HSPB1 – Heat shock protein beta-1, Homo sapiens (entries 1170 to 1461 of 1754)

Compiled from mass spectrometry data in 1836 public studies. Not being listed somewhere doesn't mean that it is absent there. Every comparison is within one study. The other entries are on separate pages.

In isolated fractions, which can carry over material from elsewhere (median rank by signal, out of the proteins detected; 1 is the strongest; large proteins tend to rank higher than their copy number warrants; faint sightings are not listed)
- SH-SY5Y cells, cell surface | #340 of 2300 (1 study)
- N/TERT keratinocytes, culture medium | #190 of 740 (1 study)
- hippocampus, lysis buffer extract | #470 of 4300 (1 study)
- BxPC-3 cells, extracellular vesicles (Homo sapiens with Rattus norvegicus) | #220 of 960 (1 study)
- HL-60 cells, SMA-resistant membranes | #260 of 1400 (1 study)
- mesenchymal stem cells, culture medium | #220 of 950 (1 study)
- saliva, extracellular vesicles | #240 of 1100 (1 study)
- bone marrow mesenchymal stromal cells, culture medium | #320 of 1900 (1 study)
- trophectoderm stem cells, nanovesicles | #340 of 2100 (1 study)
- prostate cancer cells, culture medium | #450 of 3600 (2 studies, 140 to 760)
- wound fluid, peptide fraction (<30 kDa filtrate) | #220 of 840 (1 study)
- HAP1 cells, mitochondria | #400 of 2700 (1 study)
- cerebral cortex, synaptosomes | #220 of 840 (1 study)
- retina, RIPA buffer extract | #520 of 4600 (1 study)
- NCI-H2081 cells, culture medium | #290 of 1400 (1 study)
- brain microvascular endothelial cells, extracellular vesicles (Homo sapiens with Escherichia coli) | #270 of 1200 (1 study)
- U2OS cells, chromatin | #480 of 3600 (2 studies, 420 to 540)
- K562 cells, extracellular vesicles | #340 of 1700 (2 studies, 110 to 580)
- monocyte-derived macrophages, culture medium | #250 of 930 (1 study)
- HCC4006 cells, culture medium | #250 of 850 (1 study)
- MDA-MB-468 cells, culture medium | #420 of 2400 (1 study)
- cerebrospinal fluid, bead-enriched fraction | #300 of 1300 (1 study)
- foreskin fibroblasts, nucleus | #570 of 4500 (1 study)
- LN-308 cells, culture medium | #280 of 1100 (1 study)
- LoVo cells, culture medium | #390 of 2100 (1 study)
- substantia nigra, neuromelanin granules | #360 of 1800 (1 study)
- ARPE-19 cells, extracellular vesicles | #360 of 1700 (1 study)
- hemodialysis filter membrane eluate, eluate | #280 of 1000 (1 study)
- C91/PL cells, virions (Homo sapiens with Human T-lymphotropic virus 1) | #400 of 2100 (1 study)
- PANC-1 cells, extracellular vesicles | #440 of 2500 (1 study)
- HT-29 cells, culture medium | #410 of 2200 (1 study)
- fetal cortex cerebroids, insoluble extracellular matrix fraction | #450 of 2500 (1 study)
- MOLM-13 cells, mitochondria | #420 of 2100 (1 study)
- COLO 205 cells, extracellular vesicles | #420 of 2100 (1 study)
- kidney organoids, extracellular matrix | #560 of 3500 (1 study)
- H2228 cells, culture medium | #350 of 1300 (1 study)
- AsPC-1 cells, culture medium | #350 of 1300 (1 study)
- SK-OV-3 cells, extracellular vesicles | #330 of 1200 (1 study)
- bronchoalveolar lavage fluid, depleted of abundant proteins | #390 of 1700 (1 study)
- plasma cells, cell surface | #580 of 3500 (1 study)
- MDA-MB-231 cells, culture medium | #480 of 2300 (4 studies, 63 to 570)
- angular gyrus, Sarkosyl-soluble fraction | #630 of 4000 (1 study)
- SH-SY5Y cells, mitochondria | #550 of 3000 (1 study)
- HEK293 cells, mitochondria | #880 of 7000 (2 studies, 840 to 920)
- HEK293T cells, gel filtration complex fractions | #430 of 1500 (1 study)
- HPDE cells, culture medium | #490 of 2000 (1 study)
- HBEC34-KT cells, culture medium | #410 of 1400 (1 study)
- fibroblasts, mitochondria | #540 of 2300 (1 study)
- iPSC-derived cortical neurons, insoluble fraction | #650 of 3200 (1 study)
- EBV B lymphoblastoid cells, cell surface | #600 of 2700 (1 study)
- K562 cells, mitochondria insoluble fraction | #620 of 2700 (1 study)
- Ewing sarcoma xenograft tumors, plasma membrane (Homo sapiens with Mus musculus) | #530 of 1800 (1 study)
- blood plasma, depleted of abundant proteins | #630 of 2600 (4 studies, 600 to 730)
- PC-3 cells, extracellular vesicles | #600 of 2300 (2 studies, 280 to 910)
- angular gyrus, sarkosyl-insoluble fraction | #1100 of 7500 (1 study)
- KE-37 cells, centrosomes | #690 of 3000 (1 study)
- Caco-2 cells, culture medium | #560 of 2000 (1 study)
- pancreatic cancer cell lines, nucleus | #680 of 2800 (1 study)
- RPE1 cells, chromatin | #880 of 4600 (1 study)
- HEK293F cells, cytoplasm | #990 of 5700 (1 study)
- KOPN-8 cells, cell surface | #620 of 2100 (1 study)
- cerebral cortex, synaptoneurosomes | #990 of 5400 (1 study)
- COLO 205 cells, culture medium | #640 of 2200 (1 study)
- white matter, extracellular vesicles | #810 of 3500 (1 study)
- ARPE-19 cells, early endosomes | #700 of 2600 (1 study)
- neuroblastoma xenograft, plasma membrane | #910 of 4300 (1 study)
- KM12L4a cells, culture medium | #730 of 2700 (1 study)
- K562 cells, lysosomes | #860 of 3700 (1 study)
- glioblastoma cells, mitochondria-associated membranes | #1300 of 7500 (1 study)
- HEK293F cells, nucleus | #1100 of 5100 (1 study)
- K562 cells, mitochondria | #860 of 3100 (1 study)
- metastatic melanoma tissue, extracellular vesicles | #1300 of 6000 (1 study)
- Huh7 cells, cytoplasm | #1300 of 5700 (1 study)
- A549 cells, late endosomes (Homo sapiens with Influenza A virus) | #1500 of 7200 (1 study)
- A549 cells, early endosomes (Homo sapiens with Influenza A virus) | #1900 of 7400 (1 study)

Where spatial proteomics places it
- cytosol | U2OS cells, HFFF2 cells, HEK293 cells, SGBS adipocytes, SGBS preadipocytes, THP-1 cells, HaCaT cells, CFBE41o- cells, A549 cells
- cytoplasm | MRC-5 cells, fibroblasts, liver, HCT116 cells
- dense cytosol | MRC-5 cells, fibroblasts

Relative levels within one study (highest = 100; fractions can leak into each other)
- kidney cancer cell lines 100, soft tissue cancer cell lines 76, biliary tract cancer cell lines 73, esophagus cancer cell lines 68, down to thyroid cancer cells 16
- HBMEC/ciB cells plasma membrane 100, HBMEC/ciB cells crude membranes 89, hCMEC/D3 cells plasma membrane 14, hCMEC/D3 cells crude membranes 13
- MCF7 cells 100, HCC1954 cells 62, HCC70 cells 50, SK-BR-3 cells 45, down to HCC1187 cells 26
- MCF7 cells 100, T47D cells 72, HCC1419 cells 69, MDA-MB-157 cells 49, down to SUM149PT cells 26
- HCC1937 cells 100, HCC1599 cells 63, BT-549 cells 39, MDA-MB-468 cells 35, down to HCC2157 cells 18
- JSQ-3 cells 100, SQ20B cells 25, SCC61 cells 17
- induced pluripotent stem cells 100, cortical neurons 41, neural progenitor cells 18
- hepatocytes 100, hepatic stellate cells 95, liver sinusoidal endothelial cells 67, Kupffer cells 30
- foreskin fibroblasts 100, embryoid bodies 7, induced pluripotent stem cells 6
- RKO cells 100, HT-29 cells 20, induced pluripotent stem cells 14
- foreskin fibroblasts 100, embryoid bodies 26, embryonic stem cells 22
- foreskin fibroblasts 100, embryoid bodies 46, embryonic stem cells 26
- A-498 cells 100, ECRF24 cells 33, Caki-2 cells 30, ACHN cells 29, down to Caki-1 cells 6
- TOM-1 cells cell surface 100, BEL-1 cells cell surface 92, BV-173 cells cell surface 65, SUP-B15 cells cell surface 59, down to REH cells cell surface 2
- MCF7 cells 100, T47D cells 39, BT-20 cells 39, HCC1937 cells 18, down to MDA-MB-415 cells 13
- epidermis 100, stratum corneum 18, dermis 18, subcutis 15
- RS4;11 cells 100, OCI-AML5 cells 91, THP-1 cells 81, MM1 cells 57, down to HL-60 cells 1
- SH-4 cells 100, G-361 cells 63, SK-MEL-3 cells 47, RPMI-7951 cells 32, down to A375 cells 12
- SUP-B15 cells 100, TMD5 cells 56, NALM-16 cells 55, NALL-1 cells 48, down to MOLT-17 cells 6
- MCF7 cells extracellular vesicles 100, ZR-75 cells extracellular vesicles 69, MDA-MB-231 cells extracellular vesicles 12, MDA-MB-453 cells extracellular vesicles 7
- COR-L24 cells 100, TT cells 65, KYSE-270 cells 45, SU.86.86 cells 13
- PL45 cells 100, MIA PaCa-2 cells 55, AsPC-1 cells 48, Hs 766T cells 26
- foreskin fibroblasts 100, 2102Ep cells 35, embryonic stem cells 13
- dorsal subventricular zone 100, medial ganglionic eminence 85, lateral ganglionic eminence 73, cerebellar cortex 41, down to subplate 9
- HFE cells 100, MKN cells 20, NUGC cells 1
- HUVEC 100, iPSC-derived endothelial cells 54, induced pluripotent stem cells 1
- fractions of trophectoderm stem cells: whole 100, extracellular vesicles 53, nanovesicles 18
- CAL-33 cells 100, SK-N-AS cells 17, HEK293T cells 2, Jurkat cells 1
- U2OS cells 100, RPE1 cells 62, HCT116 cells 49, HEK293T cells 5
- SNU-387 cells 100, SNU-182 cells 79, PH5CH hepatocytes 46, PLC/PRF/5 cells 29, down to HLE cells 4
- MCF7 cells 100, NCI-H1975 cells 35, NCI-H2030 cells 17, K562 cells 14, down to Jurkat cells 1
- Panc 10.05 cells 100, AsPC-1 cells 82, MIA PaCa-2 cells 78, HPAC cells 58, down to PANC-1 cells 24
- GAMG cells 100, MCF7 cells 90, A549 cells 82, RKO cells 63, down to Jurkat cells 2
- SNU-387 cells 100, SNU-182 cells 81, PH5CH cells 46, PH5CH-LTm cells 44, down to HLE cells 4
- NCI-H1975 cells culture medium 100, NCI-H23 cells culture medium 25, NCI-H1437 cells culture medium 6
- SH-SY5Y cells 100, NLF cells 84, NBL-S cells 24
- GIN31 cells 100, GIN8 cells 63, GIN28 cells 38, astrocytes 24
- GIN31 cells membranes 100, GIN8 cells membranes 90, GIN28 cells membranes 46, astrocytes membranes 22
- OVSAHO cells 100, CaOV3 cells 84, IGROV1 cells 63, KURAMOCHI cells 47, down to A2780 cells 9
- gastric tumor stroma 100, gastric tumor tissue 42, gastric tumor tissue immune cells 30
- T47D cells mitochondria 100, MDA-MB-231 cells mitochondria 19, MCF-12F cells mitochondria 15
- NOMO-1 cells 100, K562 cells 41, MOLM-16 cells 10
- BT-549 cells 100, MCF10A cells 49, MDA-MB-231 cells 35
- fractions of MDA-MB-231 cells: small extracellular vesicles 100, blebbisomes 39, motile vesicles 29, large extracellular vesicles 20

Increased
- long-term zinc treatment vs untreated — human 22Rv1 prostate cancer cells — 2.1x (n=3)
- gemcitabine (20 nM, 24 h) vs untreated — human A375 melanoma cells — 1.8x (n=3)
- vemurafenib (24 h) vs untreated — human A375 melanoma cells — 2.5x (n=3)
- BRAF-inhibitor-resistant A375R vs parental A375, both DMSO-treated — BRAF-inhibitor-resistant human A375R melanoma cells selected with PLX4032 vs human A375 melanoma cells — 1.5x (n=4)
- NS1 G184R vs NS1 G184 virus (F103/M106 background) — human A549 cells — 2.5x (n=6)
- NS1 G184R vs NS1 G184 virus (dsRNA-binding mutant, F103/M106 background) — human A549 cells — 3.1x (n=6)
- dexamethasone (1 µM, 48 h) vs untreated — human A549 lung adenocarcinoma cells — 2.2x (n=4)
- doxycycline-induced EWSR1-FLI1 knockdown vs untreated — human A673 Ewing sarcoma cells with doxycycline-inducible EWSR1-FLI1 shRNA — 2.7x (n=3)
- TGF-β1 (2 ng/ml, days 7-13) vs untreated, both at day 13 — primary human alveolar type 2 epithelial cells cultured in decellularized human lung slices (newly synthesized proteins) — 1.8x (n=4)
- day 13 vs day 7 of culture, cells from healthy lungs — primary human alveolar type 2 epithelial cells cultured in decellularized human lung slices (newly synthesized proteins) — 1.8x (n=5)
- quiescent (G0) vs cycling (G1) — human acute myeloid leukemia cells sorted by cell-cycle state — 3x (n=3)
- about 26 weeks vs about 20 weeks of gestation — albumin-depleted amniotic fluid from pregnant women — 2x (n=7)
- about 31-33 weeks vs about 20 weeks of gestation — albumin-depleted amniotic fluid from pregnant women — 3.1x (n=7)
- about 31-33 weeks vs about 26 weeks of gestation — albumin-depleted amniotic fluid from pregnant women — 1.6x (n=7)
- term vs second trimester gestation — extracellular vesicles isolated from human amniotic fluid — 3.9x (n=6)
- Alzheimer's disease vs age-matched controls — angular gyrus of human brain, sarkosyl-insoluble fraction — 1.6x (n=44)
- osteogenic induction for 14 days vs growth medium (day 0), mock control cells — human ASC/TERT1 adipose-derived mesenchymal stem cells carrying an empty vector — 2.3x (n=3)
- osteogenic induction for 14 days vs growth medium (day 0), control shRNA cells — human ASC/TERT1 adipose-derived mesenchymal stem cells carrying a control shRNA vector — 2x (n=3)
- EBV infection (4 days) vs uninfected — primary B cells isolated from human peripheral blood and cultured — 1.7x (n=3)
- EBV infection (7 days) vs uninfected — primary B cells isolated from human peripheral blood and cultured — 3.3x (n=3)
- EBV infection (14 days) vs uninfected — primary B cells isolated from human peripheral blood and cultured — 4x (n=3)
- EBV infection (28 days) vs uninfected — primary B cells isolated from human peripheral blood and cultured — 3x (n=3)
- activated platelet-rich plasma vs platelet-poor plasma — blood plasma fractions of elderly patients after depletion of abundant proteins — 55x (n=32)
- BT-549 triple-negative breast cancer cells vs non-tumorigenic MCF-10A cells — human BT-549 breast cancer cells vs human MCF-10A breast epithelial cells — 2.1x (n=9)
- SARS-CoV-2 infection (24 h) vs mock — human Calu-3 cells — 1.7x (n=3)
- AML1-ETO-positive vs AML1-ETO-negative AML — CD34+ bone marrow cells from adults with acute myeloid leukemia — 2.5x (n=4)
- tazemetostat vs DMSO, wild-type HIV-1 infection — human CD4+ T cells infected in vitro with wild-type HIV-1 — 3.1x (n=6)
- iTreg vs Th0 polarization, both at 5 days — human CD4+ T cells isolated from blood and cultured in vitro — 1.6x (n=3)
- day 70 vs day 0 of differentiation — human cerebral organoids derived from stem cells — 1.7x (n=4)
- day 120 vs day 0 of differentiation — human cerebral organoids derived from stem cells — 2.5x (n=4)
- 0.1% blood spike-in vs no blood — cerebrospinal fluid from human donors — 2x (n=4)
- 1% blood spike-in vs no blood — cerebrospinal fluid from human donors — 8.5x (n=4)
- differentiated cells vs stem cells — differentiated epithelial cells of human colon organoids grown in vitro vs stem cells of human colon organoids grown in vitro — 2.3x (n=3)
- colorectal cancer vs adenoma — colorectal carcinoma tissue vs colorectal adenoma tissue — 2.1x (n=30)
- leader vs follower subpopulation — conditioned medium of human H1299 leader subpopulation cells vs conditioned medium of human H1299 follower subpopulation cells — 10x (n=4)
- semantic dementia vs non-demented controls — laser-capture microdissected dentate gyrus of human hippocampus — 1.7x (n=15)
- P2 + P5 peptides vs untreated — secreted proteins in serum-free culture supernatant of primary human dermal fibroblasts — quantified only in P2+P5 peptides (n=3)
- embryoid body differentiation vs undifferentiated stem cells — embryoid bodies differentiated from human HS980 embryonic stem cells vs human HS980 embryonic stem cells — 1.7x (n=3)
- doxycycline-induced EWSR1-ERG knockdown vs untreated — human EW-3 Ewing sarcoma cells with doxycycline-inducible EWSR1-ERG shRNA — 1.6x (n=3)
- Sendai virus infection vs uninfected — subcellular fractions of human fibroblast cells — 1.4x (n=3)
- conditioned medium from UVA-irradiated NHEK vs from non-irradiated NHEK — human HaCaT keratinocyte cell line — 1.9x (n=7)
- USP18 knockout vs wild type, both treated with IFN — human HAP1 cells — 1.5x (n=3)
- chloroquine vs untreated, both DDI2 knockout — human Hap1 cells — 1.3x (n=2)
- gefitinib-resistant HCC827/GR vs parental HCC827 — human HCC827 lung adenocarcinoma cells — 1.9x (n=3)
- TGFB1 (10 ng/mL, 48 h) vs untreated — human HCCLM3 hepatocellular carcinoma cells — 1.5x (n=3)
- CSC-enriched spheroids in serum-free 3D culture vs adherent parental cells in serum-containing medium — human HCT116 colorectal cancer cells — 2.6x (n=3)
- Httex1 72Q vs Httex1 16Q — urea-soluble insoluble fraction of human HEK293 cells transfected with huntingtin exon 1 constructs — 8.8x (n=3)
- Httex1 72Q-GFP vs GFP alone — urea-soluble insoluble fraction of human HEK293 cells transfected with huntingtin exon 1 constructs — 8.2x (n=3)
- MRPS27 knockout vs wild type — human HEK293 cells — 7.8x (n=4)
- MRPS31 knockout vs wild type — human HEK293 cells — 2.8x (n=4)
- MG132 vs untreated, in wild type — mitochondria isolated from human HEK293 cells — 1.9x (n=3)
- COX6B1 knockout vs wild type — human HEK293 cells — 22x (n=3)
- AOX expression in COX6B1 knockout vs COX6B1 knockout — human HEK293 cells — 1.6x (n=3)
- ATP5F1B knockout vs wild type — human HEK293 cells — 25x (n=3)
- SDHA knockout vs control — human HEK293 cells — 5.8x (n=3)
- hypoxia (1% O2, 1 week) vs normoxia (21% O2) — human HEK293 wild-type cells — 1.6x (n=3)
- POMGNT1 knockout vs wild type — human HEK293T cells — 3.2x (n=5)
- HBO1 overexpression vs empty vector — human HEK293T cells — 3.2x (n=3)
- chronic heat stress 39 °C for 1 day vs 37 °C, wild type — human HEK293T cells — 3.8x (n=3)
- chronic heat stress 39 °C for 4 days vs 37 °C, wild type — human HEK293T cells — 4.7x (n=3)
- chronic heat stress 39 °C for 1 day vs 37 °C, Hsp90α knockout — human HEK293T cells — 1.7x (n=3)
- chronic heat stress 39 °C for 4 days vs 37 °C, Hsp90α knockout — human HEK293T cells — 4.2x (n=3)
- chronic heat stress 39 °C for 4 days vs 37 °C, Hsp90β knockout — human HEK293T cells — 2.9x (n=3)
- DMAC1 knockout vs wild type — human HEK293T cells — 1.7x (n=3)
- NDUFA8 knockout vs wild type — human HEK293T cells — 2.4x (n=3)
- NDUFAF1 knockout vs wild type — human HEK293T cells — 1.8x (n=3)
- NDUFAF4 knockout vs wild type — human HEK293T cells — 1.9x (n=3)
- NDUFB10 knockout vs wild type — human HEK293T cells — 3x (n=3)
- abasic-modified miR-34a vs negative control siRNA — human HEK293T cells — 1.3x (n=5)
- MG132 vs DMSO in cysteine-free medium — human HEK293T cells — 1.9x (n=4)
- simvastatin (25 µM, 48 h) vs vehicle control — human HepG2 cells — 4x (n=3, technical repeats)
- tangle-bearing neurons from Alzheimer's disease vs control neurons — laser-microdissected hippocampal neurons (CA1 and subiculum) from post-mortem human brain — 2.4x (n=11)
- venetoclax-azacitidine resistant subline vs parental — human HL-60 acute myeloid leukemia cells — 1.5x (n=4)
- ionizing radiation-induced senescence vs proliferating cells — human hTERT RPE-1 retinal pigment epithelial cells — 2.2x (n=4)
- MERS-CoV infection (24 h) vs mock — human Huh7 hepatoma cells — 1.9x (n=3)
- SARS-CoV infection (48 h) vs mock — human Huh7 hepatoma cells — 1.5x (n=3)
- poliovirus (3 h) vs mock — polysomes isolated from human Huh7 cells — 4.5x (n=3)
- poliovirus (4 h) vs mock — polysomes isolated from human Huh7 cells — 45x (n=3)
- PHLDA1 silencing vs control shRNA — human IMR-32 neuroblastoma cells stably transduced with shRNA lentivirus — 2.6x (n=5)
- DMAG-17 (3 days) vs untreated — proliferative early-passage human IMR90 lung fibroblasts — 1.8x (n=3)
- induced hepatocytes vs iPSCs, both control — induced hepatocytes differentiated from human iPSCs in culture vs human induced pluripotent stem cells — 1.7x (n=5)
- Ngn2-induced neurons (18 days) vs hiPSCs — human hiPSC-derived Ngn2-induced neurons vs human hiPSCs — 3.5x (n=2)
- ATG12 knockout vs wild type — day-12 induced neurons derived from human H9 embryonic stem cells — 1.3x (n=4)
- FAM134C-GFP rescue vs double knockout without rescue — human H9 embryonic stem cell-derived induced neurons at day 12 of differentiation — 1.6x (n=3)
- ML792 (400 nM, 24 h) vs DMSO vehicle — human ChiPS4 induced pluripotent stem cells — 2.2x (n=4)
- ML792 (400 nM, 48 h) vs DMSO vehicle — human ChiPS4 induced pluripotent stem cells — 2.8x (n=4)
- 2D monolayer vs 3D enteroid, both in organoid growth medium — human enteroid-derived intestinal epithelial cell monolayers vs human 3D intestinal enteroids — 12x (n=3)
- pro-fibrotic conditions (no bFGF, higher seeding density) vs control (bFGF) — decellularized extracellular matrix deposited by iPSC-derived cardiac fibroblasts — 3.7x (n=3)
- day 60 vs day 5 of maturation, wild type — human iPSC-derived cardiomyocytes — 140x (n=3)
- day 60 vs day 5 of maturation, cTnC D65A mutant — human iPSC-derived cardiomyocytes — 23x (n=3)
- iPSC-derived endothelial cells (day 21) vs undifferentiated iPSCs — human iPSC-derived endothelial cells vs human induced pluripotent stem cells — 42x (n=3)
- day 17 of differentiation vs day 0 — human induced pluripotent stem cells differentiated into keratinocytes in culture — 9.4x (n=5)
- day 1 vs day 0 of doxycycline-induced NGN3 differentiation — human NGN3-inducible iPSC-derived neurons (NGN3m line) differentiated in culture — 2.2x (n=3)
- day 3 vs day 0 of doxycycline-induced NGN3 differentiation — human NGN3-inducible iPSC-derived neurons (NGN3m line) differentiated in culture — 4.7x (n=3)
- day 5 vs day 0 of doxycycline-induced NGN3 differentiation — human NGN3-inducible iPSC-derived neurons (NGN3m line) differentiated in culture — 5.1x (n=3)
- H1N1 (MOI 5, 5 days) vs mock infection — human iPSC-derived (KOLF2.1J) neurons differentiated for 21 days — 3x (n=3)
- day 4 of differentiation vs day 0 iPSCs — human Ff-I01 iPSCs differentiated into hepatocyte-like cells in 2D culture — 1.9x (n=2)
- day 7 of differentiation vs day 0 iPSCs — human Ff-I01 iPSCs differentiated into hepatocyte-like cells in 2D culture — 1.8x (n=3)
- day 21 of differentiation vs day 0 iPSCs — human Ff-I01 iPSCs differentiated into hepatocyte-like cells in 2D culture — 1.5x (n=3)
- basal-out suspension culture vs Matrigel culture, both in differentiation medium for 6 days — human jejunal enteroids derived from adult stem cells — 10x (n=4)
- apical-out suspension culture vs Matrigel culture, both in differentiation medium for 6 days — human jejunal enteroids derived from adult stem cells — 33x (n=4)
- RNF19B activation vs non-targeting control, both after CTL019 CAR-T cells — human JeKo-1 mantle cell lymphoma cells with CRISPR activation — 1.9x (n=3)
- erdafitinib-resistant vs parental — human JMSU1 bladder cancer cells — 2.1x (n=3)
- ATP6V1E1 knockdown vs non-targeting control — lysosomes isolated by Lyso-IP from human K562 CRISPRi cells (total lysosomal extract) — 1.6x (n=3)
- chromophobe renal cell carcinoma tumour vs adjacent healthy kidney tissue — adjacent non-tumour kidney tissue from patients with chromophobe renal cell carcinoma — 2.3x (n=10)
- day 34 vs day 22 of differentiation — kidney organoids differentiated from human induced pluripotent stem cells — 2.1x (n=3)
- TGF-β1 (72 h) vs untreated — culture medium of human kidney PDGFRβ+ mesenchymal cells — 1.6x (n=3)
- TGF-β for 48 h (samples labelled tgfb_1ug) vs untreated — primary human kidney proximal tubular epithelial cells (hTECs) expanded in culture — 1.4x (n=3)
- TGF-β for 48 h (samples labelled tgfb_2ug) vs untreated — primary human kidney proximal tubular epithelial cells (hTECs) expanded in culture — 1.4x (n=3)
- differentiation day 1 (24 h) vs proliferating myoblasts (day -1) — immortalized human KM155C25 skeletal muscle satellite cells — 1.3x (n=3)
- differentiation day 2 (48 h) vs proliferating myoblasts (day -1) — immortalized human KM155C25 skeletal muscle satellite cells — 1.6x (n=3)
- differentiation day 3 (72 h) vs proliferating myoblasts (day -1) — immortalized human KM155C25 skeletal muscle satellite cells — 2.1x (n=3)
- differentiation day 4 (96 h) vs proliferating myoblasts (day -1) — immortalized human KM155C25 skeletal muscle satellite cells — 2.6x (n=3)
- HFrEF without right ventricular dysfunction vs non-failing donor hearts — left ventricular myocardium of human hearts — 2.7x (n=10)
- hepatocellular carcinoma tumor vs adjacent non-tumor tissue — liver tissue from patients with hepatocellular carcinoma — 1.6x (n=124)
- severe alcohol-related hepatitis vs healthy liver — RIPA-soluble protein fraction of human liver tissue — 1.8x (n=11)
- day 15 of differentiation vs day 0, wild type — human LUHMES cells differentiated towards neurons in culture — 3x (n=3)
- squamous cell carcinoma vs adenocarcinoma — early-stage non-small cell lung cancer tumours — 1.3x (n=32)
- classical Hodgkin lymphoma cells vs germinal centre B cells — laser-microdissected cells from FFPE lymph node tissue of a patient with composite lymphoma — 2.3x (n=4, technical repeats)
- NEDD4 siRNA knockdown vs control siRNA — human MDA-MB-231 breast cancer cells — 1.5x (n=3)
- palbociclib (7 days) vs DMSO, in serum-containing medium — human MDA-MB-231 breast cancer cells — 1.7x (n=2)
- palbociclib (7 days) vs DMSO, serum-free medium for the last 24 h — human MDA-MB-231 breast cancer cells — 1.4x (n=3)
- radioresistant vs parental (radiosensitive) — human MDA-MB-231 triple-negative breast cancer cells — 4.9x (n=3)
- CPYPP (10 µM, 24 h) vs untreated — human MDA-MB-435 cells — 3.1x (n=2)
- formalin-fixed paraffin-embedded vs fresh frozen preservation — WHO grade I meningioma tumour tissue from patients — 2.3x (n=8)
- PMA (96 h) vs untreated — human MO3.13 oligodendroglial cell line — 4.1x (n=3)
- PMA vs untreated — human MO3.13 oligodendroglial cell line — 3.4x (n=3)
- baicalein vs control, both stimulated with TGF-β1 — human MRC-5 lung fibroblast cells — 1.6x (n=3)
- IGF1 supplementation vs none, day 5 of differentiation — primary human myotubes differentiated in culture from skeletal muscle myoblasts in serum-free medium — 1.7x (n=4)
- IGF1 supplementation vs none, day 8 of differentiation — primary human myotubes differentiated in culture from skeletal muscle myoblasts in serum-free medium — 1.6x (n=4)
- IGF1 supplementation vs none, day 9 of differentiation — primary human myotubes differentiated in culture from skeletal muscle myoblasts in serum-free medium — 1.6x (n=4)
- IGF1 supplementation vs none, day 10 of differentiation — primary human myotubes differentiated in culture from skeletal muscle myoblasts in serum-free medium — 1.8x (n=4); this study has 2 more such comparisons
- PS-341 (bortezomib, 24 h) vs untreated — naive T cells from human blood, rested in culture for 24 h — 60x (n=3)
- ONECUT2 induction with doxycycline vs uninduced — human NCI-H510 small cell lung cancer cells with doxycycline-inducible ONECUT2 — 1.5x (n=4)
- CREB knockdown vs control — human neuroblastoma cells — 2.9x (n=3)
- EZH2 inhibitor vs DMSO — human OCI-Ly18 diffuse large B cell lymphoma cells — 5.4x (n=4)
- DOT1L inhibitor plus EZH2 inhibitor vs DMSO — human OCI-Ly18 diffuse large B cell lymphoma cells — 4.7x (n=4)
- EZH2 inhibitor vs DMSO — human OCI-Ly7 diffuse large B cell lymphoma cells — 2.6x (n=4)
- DOT1L inhibitor vs DMSO — human OCI-Ly8 diffuse large B cell lymphoma cells — 1.8x (n=4)
- EZH2 inhibitor vs DMSO — human OCI-Ly8 diffuse large B cell lymphoma cells — 3.2x (n=4)
- DOT1L inhibitor plus EZH2 inhibitor vs DMSO — human OCI-Ly8 diffuse large B cell lymphoma cells — 5x (n=4)
- 3 nM carfilzomib (16 h) vs DMSO — human OPM2 multiple myeloma cells — 2.2x (n=3)
- RMC-7977 (168 h) vs DMSO — human PANC-1 pancreatic cancer cells — 1.7x (n=3)
- pancreatic ductal adenocarcinoma vs normal — formalin-fixed paraffin-embedded pancreas tissue from people — 1.8x (n=9)
- day 59 duct-like organoids vs day 13 pancreatic progenitors — pancreatic cells differentiated in vitro from human embryonic stem cell line HUES8 — 5.4x (n=3)
- 500 nM brequinar (7 days) vs DMSO — human PaTu-8902 pancreatic cancer cells — 1.4x (n=3)
- long-term zinc treatment vs untreated — human PC-3 prostate cancer cells — 2.8x (n=3)
- late-stage vs early-stage model — bioprinted 3D vascularized placenta barrier tissue models made from primary human trophoblasts and stroma cells — 1.9x (n=3)
- aged vs young, no neurological disease — prefrontal cortex grey matter (Brodmann area 9) of adult men — 2.8x (n=12)
- Parkinson's disease vs aged controls without neurological disease — prefrontal cortex grey matter (Brodmann area 9) of adult men — 2x (n=14)
- JNJ-64619178 plus indisulam (96 h) vs DMSO — human PSN1 pancreatic cancer cells — 1.6x (n=8)
- STAU1 knockdown vs control — human RD embryonal rhabdomyosarcoma cells — 3.6x (n=3)
- day 3 vs day 0 of neuronal induction, 2D culture — human ReNcell neural stem cells differentiated into neurons — 1.6x (n=2)
- day 8 vs day 0 of neuronal induction, 2D culture — human ReNcell neural stem cells differentiated into neurons — 2.6x (n=2)
- day 18 vs day 0 of neuronal induction, 2D culture — human ReNcell neural stem cells differentiated into neurons — 2x (n=2)
- day 8 vs day 0 of neuronal induction, 3D culture — human ReNcell neural stem cells differentiated into neurons — 1.5x (n=2)
- HFrEF without right ventricular dysfunction vs non-failing donor hearts — right ventricular myocardium of human hearts — 2x (n=10)
- HFrEF with right ventricular dysfunction vs non-failing donor hearts — right ventricular myocardium of human hearts — 2.1x (n=10)
- palbociclib alone (enlarged) vs palbociclib plus Torin1 for 6 days — human RPE1 cells arrested in G1 with palbociclib — 1.5x (n=3)
- 6 months after non-surgical periodontal treatment vs before treatment — saliva of adults with stage III grade C periodontitis — 2.5x (n=10)
- FT671 vs DMSO, undifferentiated — human SH-SY5Y neuroblastoma cells — 2.1x (n=3)
- retinoic acid then retinoic acid plus TPA in 10% FBS for 6 days vs undifferentiated — human SH-SY5Y neuroblastoma cells — 1.6x (n=3)
- retinoic acid then retinoic acid plus TPA in 3% FBS for 6 days vs undifferentiated — human SH-SY5Y neuroblastoma cells — 1.6x (n=3)
- leiomyosarcoma vs undifferentiated pleomorphic sarcoma — formalin-fixed paraffin-embedded soft tissue sarcoma tumours from patients — 2.7x (n=10)
- oxaliplatin vs untreated, both with OGT knockdown — human SW620 colorectal cancer cells — 1.6x (n=3)
- day 60 vs day 40 — intact dorsal forebrain-enriched telencephalic organoids grown from human H9 embryonic stem cells — 1.7x (n=3)
- semantic dementia vs non-demented controls — laser-microdissected grey matter of temporal cortex from human post-mortem brain — 1.7x (n=22)
- early-onset Alzheimer's disease vs age-matched cognitively unimpaired younger controls — post-mortem middle temporal lobe grey matter from human donors — 2.2x (n=11)
- late-onset Alzheimer's disease vs age-matched cognitively unimpaired older controls — post-mortem middle temporal lobe grey matter from human donors — 1.8x (n=31)
- olaparib vs DMSO, both ARH3 knockout with 90 min H2O2 — chromatin fraction of human U2OS ARH3 knockout cells — 1.8x (n=4)